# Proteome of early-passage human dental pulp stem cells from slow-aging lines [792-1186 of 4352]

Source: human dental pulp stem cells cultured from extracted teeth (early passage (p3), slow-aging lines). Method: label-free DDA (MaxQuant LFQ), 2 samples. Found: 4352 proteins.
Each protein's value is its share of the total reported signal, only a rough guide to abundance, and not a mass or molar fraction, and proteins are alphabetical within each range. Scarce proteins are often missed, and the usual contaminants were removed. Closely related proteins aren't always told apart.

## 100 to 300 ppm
* ACAA2
* ACAT1
* ACTN2
* ADD3
* ADIRF
* ADSL
* AKR7A2
* ALCAM
* ALDH1L2
* ALDH9A1
* ANP32E
* AP1B1
* AP1M1
* AP2M1
* AP3B1
* APEH
* APPL2
* APRT
* ARF3
* ARL3
* ATP2A2
* ATP2B4
* ATP5F1D
* ATP5PD
* ATP5PO
* BOLA2
* BUB3
* CACNA2D1
* CAPG
* CAT
* CBX3
* CCAR2
* CD248
* CD59
* CKAP5
* CLTB
* COL3A1
* COPZ1
* CRABP2
* CRIP1
* CRKL
* CRTAP
* CSNK2A1/CSNK2A3
* CTNNB1
* CTSA
* CTSC
* CUTA
* CYFIP1
* DCTN4
* DDX19A
* DLG1
* DTYMK
* DYNC1LI2
* DYNLL1/DYNLL2
* DYNLT1
* EEF1A2
* EIF3D
* EIF3E
* EIF3K
* EIF4A2
* EIF5
* EIF5B
* ELAVL1
* EPN1
* FAM120A
* FAM98A
* FARSA
* GGH
* GLB1
* GLRX
* GLS
* GMPS
* GNS
* GPX1
* GRB2
* GSTM2
* GTF2I
* H2AZ2/H2AZ1
* HEBP2
* HMGB2
* HNRNPDL
* HNRNPUL1
* HP1BP3
* ILK
* ITGA8
* ITGAV
* ITPA
* JAK1
* KPNA6
* LAMB1
* LAMB2
* LMNB1
* LONP1
* MACROH2A1
* MCM3
* MCM4
* MCM6
* MESD
* MGLL
* MME
* MTAP
* NAMPT
* NASP
* NDUFV2
* NEDD8
* NIT2
* NNMT
* NPLOC4
* NRBP1
* NRDC
* NUBP2
* NUCB2
* NUP93
* NVL
* NXN
* OXSR1
* P3H3
* PARP4
* PCYOX1
* PDLIM2
* PDXK
* PFDN5
* PFN2
* PHPT1
* PITPNB
* PITRM1
* PLCD1
* PPP1CB
* PPP1R14B
* PRPF8
* PSMB2
* PTMS
* PUF60
* PXN
* PYGL
* RAB14
* RAB2A
* RAB5C
* RDX
* ROCK2
* RPE
* RPL10
* RPL21
* RPL34
* RPS26/RPS26P11
* RRM1
* RSU1
* RTRAF
* SAFB
* SCP2
* SCRN1
* SDF4
* SDHA
* SEC23IP
* SERPINB1
* SF3A3
* SF3B1
* SF3B2
* SLC3A2
* SNRNP200
* SNRPD2
* SNX6
* SPATS2L
* SRP14
* SRP68
* SRP72
* SRSF7
* SUCLA2
* SUGT1
* SWAP70
* TFRC
* TMPO
* TNS3
* TOMM22
* TUBB8
* UACA
* UBA2
* UBQLN1
* USP9X
* VPS26A
* VWA5A
* WASHC2A
* YBX3

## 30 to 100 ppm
* AAK1
* ABCE1
* ABCF1
* ACAA1
* ACBD3
* ACIN1
* AGPS
* AHSA1
* AKT1
* ALDH2
* ANP32A
* ANPEP
* AP1G1
* AP2A2
* AP3M1
* API5
* ATOX1
* ATP5F1C
* ATP6V1C1
* ATP6V1E1
* ATXN10
* ATXN2L
* BAG3
* BCAT1
* BCL2L13
* BCLAF1
* BLVRB
* BSG
* BZW1
* CAP2
* CARM1
* CBR3
* CCN1
* CHORDC1
* CNBP
* COLGALT1
* COPS2
* COPS3
* COPS5
* COPS6
* CSRP2
* CYB5B
* CZIB
* DAZAP1
* DDAH2
* DDT/DDTL
* DDX42
* DEK
* DIAPH1
* DLAT
* DNAJB11
* DRG1
* DYNLRB1/DYNLRB2
* DYNLT3
* ECHDC1
* ECPAS
* EDC4
* EHBP1L1
* EIF2A
* EIF3H
* EIF3J
* EIF4A3
* ENOPH1
* EPS15
* ERAP1
* ETFB
* EXOC7
* FABP5
* FBL
* FBLIM1
* FBN1
* FBN2
* FHL3
* FIP1L1
* FUS
* FXR1
* FYCO1
* GAA
* GBA1
* GLOD4
* GMPPA
* GOLGA3
* GPC1
* GPS1
* GSTK1
* HCFC1
* HEBP1
* HEXA
* HGS
* HNRNPH3
* HOOK3
* HPRT1
* HSPBP1
* IFI16
* ITGA2
* ITGA5
* KANK2
* KHDRBS1
* KPNA2
* LAMP1
* LANCL1
* LOX
* LRPAP1
* LRRC47
* LUC7L2
* MAGOHB
* MAPK3
* MCM7
* MEMO1
* MFGE8
* MMS19
* MOB1A/MOB1B
* MPRIP
* NAA15
* NANS
* NCEH1
* NDRG3
* NDUFA10
* NDUFS3
* NIPSNAP1
* NMT1
* NOMO2/NOMO1/NOMO3
* NONO
* NOSTRIN
* NUDT5
* NUTF2
* PARP1
* PCMT1
* PDCD5
* PFAS
* PFDN2
* PFDN4
* PFDN6
* PHLDB1
* PIK3CA
* PIN1
* PLD3
* POFUT2
* POGLUT3
* PPP1R7
* PPP3CA
* PRMT5
* PRRC2C
* PSMA3
* PSMB3
* PSMB6
* PSMB8
* PSMD8
* PTGS1
* PTPA
* PTPN11
* RAB11FIP5
* RAB23
* RAP1A/RAP1B
* RB1CC1
* RBBP4
* RBCK1
* RBM14
* RBMX
* REEP5
* RIC8A
* RO60
* RPL26
* RPL31
* RPL35
* RPL37A
* RPL38
* RPS27
* RSL1D1
* SAR1A
* SARNP
* SFN
* SGSH
* SGTA
* SH3GLB1
* SH3KBP1
* SKIC8
* SLC1A5
* SNRNP70
* SNRPA1
* SNX18
* SNX3
* SQOR
* SRI
* STAT2
* SUB1
* SUCLG2
* SVIL
* TAX1BP3
* TBC1D23
* TBCB
* THRAP3
* TLN2
* TP53BP1
* TP53I3
* TRIOBP
* TTN
* UBE2D2/UBE2D3
* UBE2I
* UBE2K
* UBE2M
* UCHL3
* USP24
* VASN
* VAT1L
* VCAN
* VPS29
* VPS4B
* YAP1
* YES1
* ZC3HAV1
* ZW10